Arabidopsis thaliana T18D12_110 (Initiation factor 4F subunit (DUF1350)) [Q9M236]

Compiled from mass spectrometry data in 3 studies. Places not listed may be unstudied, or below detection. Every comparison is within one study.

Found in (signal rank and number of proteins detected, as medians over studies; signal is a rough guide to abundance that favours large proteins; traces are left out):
seed; rank 1600 of 7800 (1 study)

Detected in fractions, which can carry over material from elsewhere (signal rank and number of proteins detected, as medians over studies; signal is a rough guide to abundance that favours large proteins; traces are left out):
leaf, thylakoid membranes; rank 540 of 2000 (1 study)

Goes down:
lincomycin vs untreated, in Col-0 [6-day-old Arabidopsis thaliana Col-0 seedlings]: quantified only in Col-0 control (n=3)